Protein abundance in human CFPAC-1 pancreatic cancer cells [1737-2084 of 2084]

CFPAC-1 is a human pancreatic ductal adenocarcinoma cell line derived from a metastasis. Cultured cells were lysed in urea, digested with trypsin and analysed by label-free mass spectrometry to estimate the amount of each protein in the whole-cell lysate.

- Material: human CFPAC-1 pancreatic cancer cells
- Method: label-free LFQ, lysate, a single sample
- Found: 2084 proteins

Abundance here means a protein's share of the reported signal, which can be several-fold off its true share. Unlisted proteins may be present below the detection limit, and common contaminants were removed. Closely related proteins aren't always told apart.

- NOP2 28S rRNA (cytosine(4447)-C(5))-methyltransferase  23 ppm
- MMUT Methylmalonyl-CoA mutase, mitochondrial  23 ppm
- PMPCB Mitochondrial-processing peptidase subunit beta  23 ppm
- PARD6B/PARD6A/PARD6G Partitioning defective 6 homolog beta  23 ppm
- TIMM44 Mitochondrial import inner membrane translocase subunit TIM44  23 ppm
- RABGGTA Geranylgeranyl transferase type-2 subunit alpha  23 ppm
- ILVBL 2-hydroxyacyl-CoA lyase 2  23 ppm
- PARVA Alpha-parvin  23 ppm
- PFKM ATP-dependent 6-phosphofructokinase, muscle type  23 ppm
- RAB5A Ras-related protein Rab-5A  22 ppm
- THBD Thrombomodulin  22 ppm
- NFKB1 Nuclear factor NF-kappa-B p105 subunit  22 ppm
- THOP1 Thimet oligopeptidase  22 ppm
- NRDC Nardilysin  22 ppm
- COASY Bifunctional coenzyme A synthase  22 ppm
- NMES1 Normal mucosa of esophagus-specific gene 1 protein  22 ppm
- GLG1 Golgi apparatus protein 1  22 ppm
- EIF2B2 Translation initiation factor eIF2B subunit beta  22 ppm
- AP3B1/AP3B2 AP-3 complex subunit beta-1  22 ppm
- PPM1B Protein phosphatase 1B  22 ppm
- OGA Protein O-GlcNAcase  22 ppm
- LRRC40 Leucine-rich repeat-containing protein 40  22 ppm
- COA3 Cytochrome c oxidase assembly factor 3 homolog, mitochondrial  22 ppm
- CHERP Calcium homeostasis endoplasmic reticulum protein  22 ppm
- PRKRA Interferon-inducible double-stranded RNA-dependent protein kinase activator A  22 ppm
- SCAMP2 Secretory carrier-associated membrane protein 2  22 ppm
- CUL2 Cullin-2  22 ppm
- WDR44 WD repeat-containing protein 44  22 ppm
- COPS5 COP9 signalosome complex subunit 5  22 ppm
- TIMM13 Mitochondrial import inner membrane translocase subunit Tim13  21 ppm
- DNAAF5 Dynein axonemal assembly factor 5  21 ppm
- PPP2R5C/PPP2R5B Serine/threonine-protein phosphatase 2A 56 kDa regulatory subunit gamma isoform  21 ppm
- ECE1 Endothelin-converting enzyme 1  21 ppm
- UBA5 Ubiquitin-like modifier-activating enzyme 5  21 ppm
- C11orf54 Ester hydrolase C11orf54  21 ppm
- NDUFS5 NADH dehydrogenase [ubiquinone] iron-sulfur protein 5  21 ppm
- ARFGAP1 ADP-ribosylation factor GTPase-activating protein 1  21 ppm
- EMC2 ER membrane protein complex subunit 2  21 ppm
- FKBP10 Peptidyl-prolyl cis-trans isomerase FKBP10  21 ppm
- OCLN Occludin  21 ppm
- GMPR2 GMP reductase 2  21 ppm
- SKIC3 Superkiller complex protein 3  21 ppm
- CLDN3 Claudin-3  21 ppm
- ARPC1A Actin-related protein 2/3 complex subunit 1A  21 ppm
- GGH Gamma-glutamyl hydrolase  21 ppm
- ALDH16A1 Aldehyde dehydrogenase family 16 member A1  21 ppm
- SLC16A3 Monocarboxylate transporter 4  21 ppm
- CDK11B/CDK11A Cyclin-dependent kinase 11B  20 ppm
- NIF3L1 NIF3-like protein 1  20 ppm
- RAB11FIP1/RAB11FIP2 Rab11 family-interacting protein 1  20 ppm
- NMI N-myc-interactor  20 ppm
- IDH3B Isocitrate dehydrogenase [NAD] subunit beta, mitochondrial  20 ppm
- GRB7 Growth factor receptor-bound protein 7  20 ppm
- VPS28 Vacuolar protein sorting-associated protein 28 homolog  20 ppm
- ABI1 Abl interactor 1  20 ppm
- NUP107 Nuclear pore complex protein Nup107  20 ppm
- NCK1/NCK2 SH2/SH3 adapter protein NCK1  20 ppm
- PTTG1IP Pituitary tumor-transforming gene 1 protein-interacting protein  20 ppm
- NDUFS8 NADH dehydrogenase [ubiquinone] iron-sulfur protein 8, mitochondrial  20 ppm
- ERAP1 Endoplasmic reticulum aminopeptidase 1  20 ppm
- BCAR3 Breast cancer anti-estrogen resistance protein 3  20 ppm
- ARFGAP3 ADP-ribosylation factor GTPase-activating protein 3  20 ppm
- DNAJC13 DnaJ homolog subfamily C member 13  20 ppm
- PPP4C Serine/threonine-protein phosphatase 4 catalytic subunit  20 ppm
- TBL3 Transducin beta-like protein 3  20 ppm
- PPP6C Serine/threonine-protein phosphatase 6 catalytic subunit  20 ppm
- DNAJA3 DnaJ homolog subfamily A member 3, mitochondrial  20 ppm
- DIABLO Diablo IAP-binding mitochondrial protein  20 ppm
- PON2 Serum paraoxonase/arylesterase 2  20 ppm
- PRKAA1/PRKAA2 5'-AMP-activated protein kinase catalytic subunit alpha-1  20 ppm
- ATAD1 Outer mitochondrial transmembrane helix translocase  19 ppm
- TYMP Thymidine phosphorylase  19 ppm
- LAMB1 Laminin subunit beta-1  19 ppm
- C11orf68 UPF0696 protein C11orf68  19 ppm
- HSPBP1 Hsp70-binding protein 1  19 ppm
- USP10 Ubiquitin carboxyl-terminal hydrolase 10  19 ppm
- TRAPPC3 Trafficking protein particle complex subunit 3  19 ppm
- HEBP1 Heme-binding protein 1  19 ppm
- NAT10 RNA cytidine acetyltransferase  19 ppm
- AKR7A3 Aldo-keto reductase family 7 member A3  19 ppm
- SLC35B2 Adenosine 3'-phospho 5'-phosphosulfate transporter 1  19 ppm
- MPI Mannose-6-phosphate isomerase  19 ppm
- CLNS1A Methylosome subunit pICln  19 ppm
- NDUFAF2 NADH dehydrogenase [ubiquinone] 1 alpha subcomplex assembly factor 2  19 ppm
- FIP1L1 Pre-mRNA 3'-end-processing factor FIP1  19 ppm
- NUP62 Nuclear pore glycoprotein p62  19 ppm
- PPP4R3A Serine/threonine-protein phosphatase 4 regulatory subunit 3A  19 ppm
- PLPBP Pyridoxal phosphate homeostasis protein  19 ppm
- LSM14A Protein LSM14 homolog A  19 ppm
- WDR5 WD repeat-containing protein 5  19 ppm
- CARMIL1 F-actin-uncapping protein LRRC16A  19 ppm
- AARSD1 Alanyl-tRNA editing protein Aarsd1  19 ppm
- MBOAT7 Membrane-bound acylglycerophosphatidylinositol O-acyltransferase MBOAT7  19 ppm
- NDUFB10 NADH dehydrogenase [ubiquinone] 1 beta subcomplex subunit 10  18 ppm
- NTPCR Cancer-related nucleoside-triphosphatase  18 ppm
- NDUFA8 NADH dehydrogenase [ubiquinone] 1 alpha subcomplex subunit 8  18 ppm
- CTSL Procathepsin L  18 ppm
- UBXN7 UBX domain-containing protein 7  18 ppm
- GOLGB1 Golgin subfamily B member 1  18 ppm
- ABCC3 ATP-binding cassette sub-family C member 3  18 ppm
- NECAP2 Adaptin ear-binding coat-associated protein 2  18 ppm
- SSH3 Protein phosphatase Slingshot homolog 3  18 ppm
- PTGR2 Prostaglandin reductase 2  18 ppm
- GCC2 GRIP and coiled-coil domain-containing protein 2  18 ppm
- MAPK14 Mitogen-activated protein kinase 14  18 ppm
- ARPC5L Actin-related protein 2/3 complex subunit 5-like protein  18 ppm
- ATP6V1G1/ATP6V1G2 V-type proton ATPase subunit G 1  18 ppm
- MYADM Myeloid-associated differentiation marker  18 ppm
- PRPSAP1 Phosphoribosyl pyrophosphate synthase-associated protein 1  18 ppm
- PARP4 Protein mono-ADP-ribosyltransferase PARP4  18 ppm
- SLC5A3 Sodium/myo-inositol cotransporter  18 ppm
- DDX47 Probable ATP-dependent RNA helicase DDX47  18 ppm
- UQCRQ Cytochrome b-c1 complex subunit 8  17 ppm
- ENDOD1 Endonuclease domain-containing 1 protein  17 ppm
- NDUFV2 NADH dehydrogenase [ubiquinone] flavoprotein 2, mitochondrial  17 ppm
- SLFN5 Schlafen family member 5  17 ppm
- THUMPD1 THUMP domain-containing protein 1  17 ppm
- USP15 Ubiquitin carboxyl-terminal hydrolase 15  17 ppm
- SREK1 Splicing regulatory glutamine/lysine-rich protein 1  17 ppm
- COPS7A COP9 signalosome complex subunit 7a  17 ppm
- PDLIM4 PDZ and LIM domain protein 4  17 ppm
- NECTIN2 Nectin-2  17 ppm
- UBTF Nucleolar transcription factor 1  17 ppm
- SEC62 Translocation protein SEC62  17 ppm
- ASAH1 Acid ceramidase  17 ppm
- HMGA2 High mobility group protein HMGI-C  17 ppm
- BROX BRO1 domain-containing protein BROX  17 ppm
- RAB25 Ras-related protein Rab-25  17 ppm
- NRBP1 Nuclear receptor-binding protein  17 ppm
- ILK Scaffold protein ILK  17 ppm
- ABCD3 ATP-binding cassette sub-family D member 3  17 ppm
- VRK1 Serine/threonine-protein kinase VRK1  17 ppm
- SAMM50 Sorting and assembly machinery component 50 homolog  17 ppm
- H1-10 Histone H1.10  17 ppm
- CASP3 Caspase-3  17 ppm
- OSBPL3 Oxysterol-binding protein-related protein 3  17 ppm
- SERPINF1 Pigment epithelium-derived factor  17 ppm
- GNL1 Guanine nucleotide-binding protein-like 1  17 ppm
- ESYT2 Extended synaptotagmin-2  16 ppm
- AKAP13 A-kinase anchor protein 13  16 ppm
- MET/FRK/MST1R Hepatocyte growth factor receptor  16 ppm
- DIP2B Disco-interacting protein 2 homolog B  16 ppm
- ATP6V1E1/ATP6V1E2 V-type proton ATPase subunit E 1  16 ppm
- KCMF1 E3 ubiquitin-protein ligase KCMF1  16 ppm
- MAP2K2 Dual specificity mitogen-activated protein kinase kinase 2  16 ppm
- MCMBP Mini-chromosome maintenance complex-binding protein  16 ppm
- MPRIP Myosin phosphatase Rho-interacting protein  16 ppm
- SMC2 Structural maintenance of chromosomes protein 2  16 ppm
- MTA2 Metastasis-associated protein MTA2  16 ppm
- PDS5A/PDS5B Sister chromatid cohesion protein PDS5 homolog A  16 ppm
- CUL3 Cullin-3  16 ppm
- RAVER1 Ribonucleoprotein PTB-binding 1  16 ppm
- MMS19 MMS19 nucleotide excision repair protein homolog  16 ppm
- MRPS22 Small ribosomal subunit protein mS22  16 ppm
- EPS15 Epidermal growth factor receptor substrate 15  16 ppm
- CIAO2B Cytosolic iron-sulfur assembly component 2B  16 ppm
- CXADR Coxsackievirus and adenovirus receptor  16 ppm
- IGF2R Cation-independent mannose-6-phosphate receptor  16 ppm
- NTMT1 N-terminal Xaa-Pro-Lys N-methyltransferase 1  16 ppm
- RAB3GAP2 Rab3 GTPase-activating protein non-catalytic subunit  16 ppm
- PANK4 4'-phosphopantetheine phosphatase  15 ppm
- CDK5RAP3 CDK5 regulatory subunit-associated protein 3  15 ppm
- SYNJ2BP Synaptojanin-2-binding protein  15 ppm
- STK4 Serine/threonine-protein kinase 4  15 ppm
- SVIL Supervillin  15 ppm
- PALMD Palmdelphin  15 ppm
- CRYBG1 Beta/gamma crystallin domain-containing protein 1  15 ppm
- YKT6 Synaptobrevin homolog YKT6  15 ppm
- NUP160 Nuclear pore complex protein Nup160  15 ppm
- RANBP3 Ran-binding protein 3  15 ppm
- DDX24 ATP-dependent RNA helicase DDX24  15 ppm
- ATP6V1F V-type proton ATPase subunit F  15 ppm
- CRELD2 Protein disulfide isomerase CRELD2  15 ppm
- NT5DC1 5'-nucleotidase domain-containing protein 1  15 ppm
- STT3B Dolichyl-diphosphooligosaccharide--protein glycosyltransferase subunit STT3B  15 ppm
- PBDC1 Protein PBDC1  15 ppm
- PLXNB2/PLXNC1/PLXND1/… Plexin-B2  15 ppm
- TNS3/TNS2 Tensin-3  15 ppm
- RPE/RPEL1 Ribulose-phosphate 3-epimerase  14 ppm
- NUP35 Nucleoporin NUP35  14 ppm
- TACC1 Transforming acidic coiled-coil-containing protein 1  14 ppm
- MYH10/CCDC170 Myosin-10  14 ppm
- DNM1L Dynamin-1-like protein  14 ppm
- IK Protein Red  14 ppm
- MRPS23 Small ribosomal subunit protein mS23  14 ppm
- PCYT2 Ethanolamine-phosphate cytidylyltransferase  14 ppm
- AGPS Alkyldihydroxyacetonephosphate synthase, peroxisomal  14 ppm
- CSTF1 Cleavage stimulation factor subunit 1  14 ppm
- CLMN Calmin  14 ppm
- DYNLT1 Dynein light chain Tctex-type 1  14 ppm
- SYNE2 Nesprin-2  14 ppm
- MAP4K4/MINK1 Mitogen-activated protein kinase kinase kinase kinase 4  14 ppm
- ITPR3/ITPR2 Inositol 1,4,5-trisphosphate-gated calcium channel ITPR3  14 ppm
- IRF2BPL/IRF2BP2 Probable E3 ubiquitin-protein ligase IRF2BPL  14 ppm
- C4A/C4B Complement C4-A  14 ppm
- CCS Copper chaperone for superoxide dismutase  14 ppm
- CTNNBL1 Beta-catenin-like protein 1  14 ppm
- GRSF1 G-rich sequence factor 1  14 ppm
- EXOC4 Exocyst complex component 4  14 ppm
- DCTN5 Dynactin subunit 5  14 ppm
- FUCA1 Tissue alpha-L-fucosidase  14 ppm
- CARS1 Cysteine--tRNA ligase, cytoplasmic  14 ppm
- PARP9 Protein mono-ADP-ribosyltransferase PARP9  14 ppm
- MYBBP1A Myb-binding protein 1A  14 ppm
- YARS2 Tyrosine--tRNA ligase, mitochondrial  13 ppm
- MAN2A1/MAN2A2 Alpha-mannosidase 2  13 ppm
- RAB8B Ras-related protein Rab-8B  13 ppm
- GYS1 Glycogen [starch] synthase, muscle  13 ppm
- GPKOW G-patch domain and KOW motifs-containing protein  13 ppm
- MYCBP c-Myc-binding protein  13 ppm
- DDX50 ATP-dependent RNA helicase DDX50  13 ppm
- MAIP1 m-AAA protease-interacting protein 1, mitochondrial  13 ppm
- PPP1R18 Phostensin  13 ppm
- TMEM165 Putative divalent cation/proton antiporter TMEM165  13 ppm
- EXOSC6 Exosome complex component MTR3  13 ppm
- FAM114A1 Protein NOXP20  13 ppm
- ARMT1 Damage-control phosphatase ARMT1  13 ppm
- HTATSF1 17S U2 SnRNP complex component HTATSF1  13 ppm
- NDUFB4 NADH dehydrogenase [ubiquinone] 1 beta subcomplex subunit 4  13 ppm
- TOP2A DNA topoisomerase 2-alpha  13 ppm
- NME3 Nucleoside diphosphate kinase 3  13 ppm
- AK3 GTP:AMP phosphotransferase AK3, mitochondrial  13 ppm
- MRPL38 Large ribosomal subunit protein mL38  13 ppm
- LHPP Phospholysine phosphohistidine inorganic pyrophosphate phosphatase  13 ppm
- TSC22D1/TSC22D3 TSC22 domain family protein 1  12 ppm
- SHC1 SHC-transforming protein 1  12 ppm
- LSM1 U6 snRNA-associated Sm-like protein LSm1  12 ppm
- PWP2 Periodic tryptophan protein 2 homolog  12 ppm
- PLOD1 Procollagen-lysine,2-oxoglutarate 5-dioxygenase 1  12 ppm
- SEC24A Protein transport protein Sec24A  12 ppm
- EMC8 ER membrane protein complex subunit 8  12 ppm
- TRAM1 Translocating chain-associated membrane protein 1  12 ppm
- NDUFA13 NADH dehydrogenase [ubiquinone] 1 alpha subcomplex subunit 13  12 ppm
- CIB1 Calcium and integrin-binding protein 1  12 ppm
- GET4 Golgi to ER traffic protein 4 homolog  12 ppm
- RPS4Y2 Small ribosomal subunit protein eS4, Y isoform 2  12 ppm
- YLPM1 YLP motif-containing protein 1  12 ppm
- UQCR10 Cytochrome b-c1 complex subunit 9  12 ppm
- HSPA14 Heat shock 70 kDa protein 14  12 ppm
- PITHD1 PITH domain-containing protein 1  12 ppm
- TRIR Telomerase RNA component interacting RNase  11 ppm
- ABRAXAS2 BRISC complex subunit Abraxas 2  11 ppm
- SLC14A1 Urea transporter 1  11 ppm
- LPCAT1 Lysophosphatidylcholine acyltransferase 1  11 ppm
- MOB1A MOB kinase activator 1A  11 ppm
- SKIC2 Superkiller complex protein 2  11 ppm
- NT5C3A Cytosolic 5'-nucleotidase 3A  11 ppm
- UBE2H Ubiquitin-conjugating enzyme E2 H  11 ppm
- PLAUR Urokinase plasminogen activator surface receptor  11 ppm
- RAB43 Ras-related protein Rab-43  11 ppm
- GTPBP1 GTP-binding protein 1  11 ppm
- PRPSAP2 Phosphoribosyl pyrophosphate synthase-associated protein 2  11 ppm
- CSTF3 Cleavage stimulation factor subunit 3  11 ppm
- ERLEC1 Endoplasmic reticulum lectin 1  11 ppm
- ABCF2 ATP-binding cassette sub-family F member 2  11 ppm
- SMC4 Structural maintenance of chromosomes protein 4  11 ppm
- FBLN1 Fibulin-1  11 ppm
- GLUL Glutamine synthetase  11 ppm
- ERI3 ERI1 exoribonuclease 3  11 ppm
- PPP2R5A Serine/threonine-protein phosphatase 2A 56 kDa regulatory subunit alpha isoform  11 ppm
- GON7 EKC/KEOPS complex subunit GON7  11 ppm
- OSBPL9 Oxysterol-binding protein-related protein 9  11 ppm
- FTO Alpha-ketoglutarate-dependent dioxygenase FTO  11 ppm
- PROSER2 Proline and serine-rich protein 2  11 ppm
- GBP1/GBP3 Guanylate-binding protein 1  11 ppm
- RNF213 E3 ubiquitin-protein ligase RNF213  11 ppm
- PRMT3 Protein arginine N-methyltransferase 3  11 ppm
- GCA Grancalcin  11 ppm
- IGFBP7 Insulin-like growth factor-binding protein 7  10 ppm
- CDC73 Parafibromin  10 ppm
- EPPK1 Epiplakin  10 ppm
- APOO MICOS complex subunit MIC26  10 ppm
- IRF2BP2 Interferon regulatory factor 2-binding protein 2  9.9 ppm
- SLC25A4 ADP/ATP translocase 1  9.9 ppm
- C12orf57 Protein C10  9.8 ppm
- SMARCC2 SWI/SNF complex subunit SMARCC2  9.8 ppm
- ANTXR2 Anthrax toxin receptor 2  9.7 ppm
- COL4A2 Collagen alpha-2(IV) chain  9.6 ppm
- NELFB Negative elongation factor B  9.6 ppm
- STK3 Serine/threonine-protein kinase 3  9.4 ppm
- MTHFD1L Monofunctional C1-tetrahydrofolate synthase, mitochondrial  9.3 ppm
- PES1 Pescadillo homolog  9.3 ppm
- FMNL1 Formin-like protein 1  9.2 ppm
- GOLGA5 Golgin subfamily A member 5  9.2 ppm
- PIGU GPI-anchor transamidase component PIGU  9.2 ppm
- LPCAT4 Lysophospholipid acyltransferase LPCAT4  9.1 ppm
- KYNU Kynureninase  8.9 ppm
- TPRKB EKC/KEOPS complex subunit TPRKB  8.7 ppm
- RPS6KA5/RPS6KA4 Ribosomal protein S6 kinase alpha-5  8.7 ppm
- IFT25 Intraflagellar transport protein 25 homolog  8.6 ppm
- PPIC Peptidyl-prolyl cis-trans isomerase C  8.5 ppm
- BYSL Bystin  8.3 ppm
- RTCA RNA 3'-terminal phosphate cyclase  8.1 ppm
- TRADD Tumor necrosis factor receptor type 1-associated DEATH domain protein  8 ppm
- PRP4K Serine/threonine-protein kinase PRP4 homolog  8 ppm
- MRPL21 Large ribosomal subunit protein bL21m  7.7 ppm
- POLE3 DNA polymerase epsilon subunit 3  7.7 ppm
- CMC2 COX assembly mitochondrial protein 2 homolog  7.6 ppm
- AP1S1/AP1S2 AP-1 complex subunit sigma-1A  7.6 ppm
- POLDIP3 Polymerase delta-interacting protein 3  7.6 ppm
- AACS Acetoacetyl-CoA synthetase  7.5 ppm
- PVR Poliovirus receptor  7.4 ppm
- USP8 Ubiquitin carboxyl-terminal hydrolase 8  7.2 ppm
- SRGAP2/SRGAP2B/SRGAP2C SLIT-ROBO Rho GTPase-activating protein 2  7.2 ppm
- MARK2 Serine/threonine-protein kinase MARK2  7.2 ppm
- THBS1 Thrombospondin-1  7.1 ppm
- SUPT5H Transcription elongation factor SPT5  7.1 ppm
- PAAF1 Proteasomal ATPase-associated factor 1  7 ppm
- TBCD Tubulin-specific chaperone D  6.9 ppm
- TRPV2 Transient receptor potential cation channel subfamily V member 2  6.9 ppm
- CDKN2AIP CDKN2A-interacting protein  6.8 ppm
- LRRC1 Leucine-rich repeat-containing protein 1  6.7 ppm
- TM9SF1 Transmembrane 9 superfamily member 1  6.6 ppm
- PPID Peptidyl-prolyl cis-trans isomerase D  6.6 ppm
- PTPRK Receptor-type tyrosine-protein phosphatase kappa  6.6 ppm
- CDC42BPB Serine/threonine-protein kinase MRCK beta  6.4 ppm
- WBP11 WW domain-binding protein 11  6.4 ppm
- KLC4 Kinesin light chain 4  6.3 ppm
- NMT2 Glycylpeptide N-tetradecanoyltransferase 2  6.1 ppm
- NT5C3B 7-methylguanosine phosphate-specific 5'-nucleotidase  6 ppm
- DCAF8 DDB1- and CUL4-associated factor 8  5.6 ppm
- YIPF3 Protein YIPF3  5.5 ppm
- TBXAS1 Thromboxane-A synthase  5.4 ppm
- EXOC7 Exocyst complex component 7  5.3 ppm
- EXOC6 Exocyst complex component 6  5.3 ppm
- WFS1 Wolframin  5.3 ppm
- MLPH Melanophilin  5.2 ppm
- HARS2 Histidine--tRNA ligase, mitochondrial  5.1 ppm
- UTP14A/UTP14C U3 small nucleolar RNA-associated protein 14 homolog A  5.1 ppm
- PATL1 Protein PAT1 homolog 1  4.9 ppm
- CNOT7 CCR4-NOT transcription complex subunit 7  4.7 ppm
- LTN1 E3 ubiquitin-protein ligase listerin  4.6 ppm
- NF2 Merlin  4.5 ppm
- ARPIN Arpin  3.7 ppm
- LRRC57 Leucine-rich repeat-containing protein 57  3.5 ppm
- GBP4 Guanylate-binding protein 4  3.5 ppm
- HSD17B8 (3R)-3-hydroxyacyl-CoA dehydrogenase  3.2 ppm
- EFEMP1 EGF-containing fibulin-like extracellular matrix protein 1  3.2 ppm
- MTOR Serine/threonine-protein kinase mTOR  2.4 ppm
- VPS18 Vacuolar protein sorting-associated protein 18 homolog  2.4 ppm
- MKI67 Proliferation marker protein Ki-67  2 ppm
- CP Ceruloplasmin  1.9 ppm
- ODR4 Protein odr-4 homolog  1.6 ppm
- PBXIP1 Pre-B-cell leukemia transcription factor-interacting protein 1  1.6 ppm
- NAA35 N-alpha-acetyltransferase 35, NatC auxiliary subunit  1.5 ppm
- PARP14 Protein mono-ADP-ribosyltransferase PARP14  1.5 ppm
- RPL37 Large ribosomal subunit protein eL37  1.5 ppm
- IMP3 U3 small nucleolar ribonucleoprotein protein IMP3  1.1 ppm